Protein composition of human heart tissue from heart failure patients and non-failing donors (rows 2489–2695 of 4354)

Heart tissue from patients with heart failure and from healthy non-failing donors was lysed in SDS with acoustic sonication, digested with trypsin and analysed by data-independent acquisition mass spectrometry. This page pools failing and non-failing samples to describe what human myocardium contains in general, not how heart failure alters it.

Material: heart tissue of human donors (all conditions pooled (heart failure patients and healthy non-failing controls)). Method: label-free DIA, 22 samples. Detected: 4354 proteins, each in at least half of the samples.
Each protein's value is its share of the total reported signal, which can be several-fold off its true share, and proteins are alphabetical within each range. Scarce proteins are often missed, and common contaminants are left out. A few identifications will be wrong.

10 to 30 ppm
ATP-binding cassette sub-family F member 2 (ABCF2) [Q9UG63]; BRISC complex subunit Abraxas 2 (ABRAXAS2) [Q15018]; Acetyl-CoA carboxylase 2 (ACACB) [O00763]; Acyl-CoA-binding domain-containing protein 5 (ACBD5) [Q5T8D3]; Peroxisomal acyl-coenzyme A oxidase 2 (ACOX2) [Q99424]; Lysosomal acid phosphatase (ACP2) [P11117]; Actin-like protein 6A (ACTL6A) [O96019]; ADAMTS-like protein 4 (ADAMTSL4) [Q6UY14]; ADAMTS-like protein 5 (ADAMTSL5) [Q6ZMM2]; Adipogenesis regulatory factor (ADIRF) [Q15847]; Afadin (AFDN) [P55196]; Aldo-keto reductase family 1 member C2 (AKR1C2) [P52895]; AP-3 complex subunit delta-1 (AP3D1) [O14617]; Methylthioribulose-1-phosphate dehydratase (APIP) [Q96GX9]; Apolipoprotein C-III (APOC3) [P02656]; ADP-ribosylation factor 6 (ARF6) [P62330]; Arginase-1 (ARG1) [P05089]; Arpin (ARPIN) [Q7Z6K5]; V-type proton ATPase subunit H (ATP6V1H) [Q9UI12]; Barrier-to-autointegration factor (BANF1) [O75531]; Vesicle transport protein SEC20 (BNIP1) [Q12981]; Bisphosphoglycerate mutase (BPGM) [P07738]; Calcium/calmodulin-dependent protein kinase type II subunit alpha (CAMK2A) [Q9UQM7].
Calcium-regulated heat-stable protein 1 (CARHSP1) [Q9Y2V2]; PAT complex subunit CCDC47 (CCDC47) [Q96A33]; CMRF35-like molecule 9 (CD300LG) [Q6UXG3]; CD63 antigen (CD63) [P08962]; Cyclin-dependent kinase 18 (CDK18) [Q07002]; CDK5 regulatory subunit-associated protein 3 (CDK5RAP3) [Q96JB5]; Charged multivesicular body protein 3 (CHMP3) [Q9Y3E7]; Cholinephosphotransferase 1 (CHPT1) [Q8WUD6]; Tetranectin (CLEC3B) [P05452]; Clathrin light chain A (CLTA) [P09496]; CCHC-type zinc finger nucleic acid binding protein (CNBP) [P62633]; Cytochrome c oxidase assembly factor 7 (COA7) [Q96BR5]; Coatomer subunit epsilon (COPE) [O14579]; Coactosin-like protein (COTL1) [Q14019]; Cytochrome c oxidase assembly protein COX11, mitochondrial (COX11) [Q9Y6N1]; Carboxypeptidase Q (CPQ) [Q9Y646]; Casein kinase II subunit alpha' (CSNK2A2) [P19784]; Cysteine and glycine-rich protein 2 (CSRP2) [Q16527]; Lysosomal protective protein (CTSA) [P10619]; Coxsackievirus and adenovirus receptor (CXADR) [P78310]; Stromal cell-derived factor 1 (CXCL12) [P48061]; Drebrin-like protein (DBNL) [Q9UJU6]; Derlin-1 (DERL1) [Q9BUN8].
Deoxyguanosine kinase, mitochondrial (DGUOK) [Q16854]; Distal membrane-arm assembly complex protein 1 (DMAC1) [Q96GE9]; Dematin (DMTN) [Q08495]; DnaJ homolog subfamily C member 13 (DNAJC13) [O75165]; DNL-type zinc finger protein (DNLZ) [Q5SXM8]; Thymidylate kinase (DTYMK) [P23919]; Evolutionarily conserved signaling intermediate in Toll pathway, mitochondrial (ECSIT) [Q9BQ95]; Epidermal growth factor-like protein 7 (EGFL7) [Q9UHF1]; Translation initiation factor eIF2B subunit delta (EIF2B4) [Q9UI10]; Eukaryotic translation initiation factor 3 subunit F (EIF3F) [O00303]; Eukaryotic translation initiation factor 4 gamma 2 (EIF4G2) [P78344]; Endonuclease domain-containing 1 protein (ENDOD1) [O94919]; Alpha-endosulfine (ENSA) [O43768]; Band 4.1-like protein 3 (EPB41L3) [Q9Y2J2]; Epsin-1 (EPN1) [Q9Y6I3]; Protein FAM114A2 (FAM114A2) [Q9NRY5]; Folate receptor beta (FOLR2) [P14207]; FUN14 domain-containing protein 1 (FUNDC1) [Q8IVP5]; Gamma-aminobutyric acid receptor-associated protein (GABARAP) [O95166]; Gamma-aminobutyric acid receptor-associated protein-like 1 (GABARAPL1) [Q9H0R8]; Galactokinase (GALK1) [P51570]; Glutathione hydrolase 5 proenzyme (GGT5) [P36269]; Mannose-1-phosphate guanylyltransferase catalytic subunit beta (GMPPB) [Q9Y5P6].
Guanine nucleotide-binding protein subunit beta-4 (GNB4) [Q9HAV0]; Golgi SNAP receptor complex member 2 (GOSR2) [O14653]; Progranulin (GRN) [P28799]; Gasdermin-D (GSDMD) [P57764]; Hexokinase-2 (HK2) [P52789]; HLA class I histocompatibility antigen, C alpha chain (HLA-C) [P10321]; Heat shock protein 105 kDa (HSPH1) [Q92598]; Protein HTATIP2 (HTATIP2) [Q9BUP3]; Immunoglobulin heavy variable 4-28 (IGHV4-28) [A0A0C4DH34]; Immunoglobulin lambda variable 1-51 (IGLV1-51) [P01701]; Immunoglobulin lambda variable 3-10 (IGLV3-10) [A0A075B6K4]; Immunoglobulin lambda variable 8-61 (IGLV8-61) [A0A075B6I0]; Integrin beta-5 (ITGB5) [P18084]; Importin subunit alpha-4 (KPNA3) [O00505]; Leucine carboxyl methyltransferase 1 (LCMT1) [Q9UIC8]; LETM1 domain-containing protein 1 (LETMD1) [Q6P1Q0]; LIM domain and actin-binding protein 1 (LIMA1) [Q9UHB6]; LIM and senescent cell antigen-like-containing domain protein 2 (LIMS2) [Q7Z4I7]; Leucine-rich repeat-containing protein 20 (LRRC20) [Q8TCA0]; U6 snRNA-associated Sm-like protein LSm2 (LSM2) [Q9Y333]; Alpha-mannosidase 2C1 (MAN2C1) [Q9NTJ4]; Dual specificity mitogen-activated protein kinase kinase 4 (MAP2K4) [P45985]; Membrane-bound acylglycerophosphatidylinositol O-acyltransferase MBOAT7 (MBOAT7) [Q96N66].
Methionine aminopeptidase 1 (METAP1) [P53582]; Microsomal glutathione S-transferase 1 (MGST1) [P10620]; Myeloid leukemia factor 2 (MLF2) [Q15773]; Methylmalonic aciduria type A protein, mitochondrial (MMAA) [Q8IVH4]; MOB kinase activator 1B (MOB1B/MOB1A) [Q7L9L4]; rRNA methyltransferase 3, mitochondrial (MRM3) [Q9HC36]; Large ribosomal subunit protein uL3m (MRPL3) [P09001]; Large ribosomal subunit protein mL38 (MRPL38) [Q96DV4]; Methionine synthase (MTR) [Q99707]; MYG1 exonuclease (MYG1) [Q9HB07]; Unconventional myosin-Ib (MYO1B) [O43795]; Myotilin (MYOT) [Q9UBF9]; Neudesin (NENF) [Q9UMX5]; Nurim (NRM) [Q8IXM6]; Cytosolic 5'-nucleotidase 1A (NT5C1A) [Q9BXI3]; Nucleobindin-2 (NUCB2) [P80303]; Diphosphoinositol polyphosphate phosphohydrolase 1 (NUDT3) [O95989]; 2-oxoglutarate dehydrogenase-like, mitochondrial (OGDHL) [Q9ULD0]; Olfactomedin-like protein 1 (OLFML1) [Q6UWY5]; Optineurin (OPTN) [Q96CV9]; Oxysterol-binding protein 1 (OSBP) [P22059]; Osteoclast-stimulating factor 1 (OSTF1) [Q92882]; Phosphofurin acidic cluster sorting protein 1 (PACS1) [Q6VY07].
PDZ and LIM domain protein 7 (PDLIM7) [Q9NR12]; Protein pelota homolog (PELO) [Q9BRX2]; Prefoldin subunit 4 (PFDN4) [Q9NQP4]; N-acetylmuramoyl-L-alanine amidase (PGLYRP2) [Q96PD5]; PHD finger-like domain-containing protein 5A (PHF5A) [Q7RTV0]; Phosphatidylinositol 3-kinase catalytic subunit type 3 (PIK3C3) [Q8NEB9]; 1-phosphatidylinositol 4,5-bisphosphate phosphodiesterase delta-3 (PLCD3) [Q8N3E9]; Perilipin-2 (PLIN2) [Q99541]; Perilipin-3 (PLIN3) [O60664]; Phosphomannomutase 2 (PMM2) [O15305]; Peptidyl-prolyl cis-trans isomerase C (PPIC) [P45877]; Protein phosphatase 1B (PPM1B) [O75688]; Serine/threonine-protein phosphatase 2A 56 kDa regulatory subunit gamma isoform (PPP2R5C) [Q13362]; Protein phosphatase 3 catalytic subunit alpha (PPP3CA) [Q08209]; Protein kinase C alpha type (PRKCA) [P17252]; Pre-mRNA-processing-splicing factor 8 (PRPF8) [Q6P2Q9]; Peripherin (PRPH) [P41219]; Protein PRRC1 (PRRC1) [Q96M27]; Proteasome subunit beta type-9 (PSMB9) [P28065]; Prostacyclin synthase (PTGIS) [Q16647]; Nicotinate-nucleotide pyrophosphorylase [carboxylating] (QPRT) [Q15274]; Sulfhydryl oxidase 1 (QSOX1) [O00391]; Ras-related protein Rab-24 (RAB24) [Q969Q5].
Rab GTPase-activating protein 1-like (RABGAP1L) [Q5R372]; RAF proto-oncogene serine/threonine-protein kinase (RAF1) [P04049]; RNA-binding protein 14 (RBM14) [Q96PK6]; Retinol-binding protein 1 (RBP1) [P09455]; E3 ubiquitin-protein ligase RBX1 (RBX1) [P62877]; CapZ-interacting protein (RCSD1) [Q6JBY9]; Ribonuclease pancreatic (RNASE1) [P07998]; Ribosomal protein S6 kinase alpha-3 (RPS6KA3) [P51812]; Scaffold attachment factor B1 (SAFB) [Q15424]; Somatomedin-B and thrombospondin type-1 domain-containing protein (SBSPON) [Q8IVN8]; Protein SCO2 homolog, mitochondrial (SCO2) [O43819]; Septin-8 (SEPTIN8) [Q92599]; Heparin cofactor 2 (SERPIND1) [P05546]; Splicing factor 3A subunit 2 (SF3A2) [Q15428]; Superkiller complex protein 8 (SKIC8) [Q9GZS3]; Long-chain fatty acid transport protein 4 (SLC27A4) [Q6P1M0]; Equilibrative nucleoside transporter 1 (SLC29A1) [Q99808]; Solute carrier family 2, facilitated glucose transporter member 1 (SLC2A1) [P11166]; Sodium-coupled neutral amino acid symporter 1 (SLC38A1) [Q9H2H9]; Equilibrative nucleobase transporter 1 (SLC43A3) [Q8NBI5]; Choline transporter-like protein 1 (SLC44A1) [Q8WWI5]; STE20-like serine/threonine-protein kinase (SLK) [Q9H2G2]; Mothers against decapentaplegic homolog 4 (SMAD4) [Q13485].
NHP2-like protein 1 (SNU13) [P55769]; Sortilin (SORT1) [Q99523]; Sushi repeat-containing protein SRPX (SRPX) [P78539]; START domain-containing protein 10 (STARD10) [Q9Y365]; Metalloreductase STEAP3 (STEAP3) [Q658P3]; Serine/threonine-protein kinase 38-like (STK38L) [Q9Y2H1]; Syntaxin-binding protein 3 (STXBP3) [O00186]; Sulfotransferase 1A3 (SULT1A3/SULT1A4) [P0DMM9]; Transforming acidic coiled-coil-containing protein 2 (TACC2) [O95359]; Deoxyribonuclease TATDN3 (TATDN3) [Q17R31]; TBC1 domain family member 15 (TBC1D15) [Q8TC07]; FAST kinase domain-containing protein 4 (TBRG4) [Q969Z0]; Dimethyladenosine transferase 1, mitochondrial (TFB1M) [Q8WVM0]; Thrombospondin-1 (THBS1) [P07996]; Thyroid hormone receptor-associated protein 3 (THRAP3) [Q9Y2W1]; Fructose-2,6-bisphosphatase TIGAR (TIGAR) [Q9NQ88]; Mitochondrial import inner membrane translocase subunit Tim10 (TIMM10) [P62072]; Mitochondrial import inner membrane translocase subunit Tim17-B (TIMM17B) [O60830]; Mitochondrial import inner membrane translocase subunit Tim22 (TIMM22) [Q9Y584]; Mitochondrial import inner membrane translocase subunit Tim29 (TIMM29) [Q9BSF4]; Translation machinery-associated protein 7 (TMA7) [Q9Y2S6]; Transmembrane protein 120A (TMEM120A) [Q9BXJ8]; Transmembrane protein 177 (TMEM177) [Q53S58].
Transmembrane protein 88 (TMEM88) [Q6PEY1]; Trafficking protein particle complex subunit 1 (TRAPPC1) [Q9Y5R8]; Trafficking protein particle complex subunit 3 (TRAPPC3) [O43617]; Triadin (TRDN) [Q13061]; E3 ubiquitin/ISG15 ligase TRIM25 (TRIM25) [Q14258]; TRIO and F-actin-binding protein (TRIOBP) [Q9H2D6]; Translin-associated protein X (TSNAX) [Q99598]; Tetraspanin-3 (TSPAN3) [O60637]; Thioredoxin domain-containing protein 12 (TXNDC12) [O95881]; Thioredoxin domain-containing protein 9 (TXNDC9) [O14530]; NEDD8-activating enzyme E1 catalytic subunit (UBA3) [Q8TBC4]; Ubiquitin-conjugating enzyme E2 Z (UBE2Z) [Q9H832]; E3 ubiquitin-protein ligase UBR4 (UBR4) [Q5T4S7]; Vacuolar protein sorting-associated protein 26B (VPS26B) [Q4G0F5]; Vacuolar protein-sorting-associated protein 36 (VPS36) [Q86VN1]; Vacuolar protein sorting-associated protein 4B (VPS4B) [O75351]; V-set and immunoglobulin domain-containing protein 4 (VSIG4) [Q9Y279]; V-type immunoglobulin domain-containing suppressor of T-cell activation (VSIR) [Q9H7M9]; Vesicle transport through interaction with t-SNAREs homolog 1B (VTI1B) [Q9UEU0]; WD repeat-containing protein 13 (WDR13) [Q9H1Z4]; Protein Wnt-9a (WNT9A) [O14904]; Exportin-1 (XPO1) [O14980]; Synaptobrevin homolog YKT6 (YKT6) [O15498].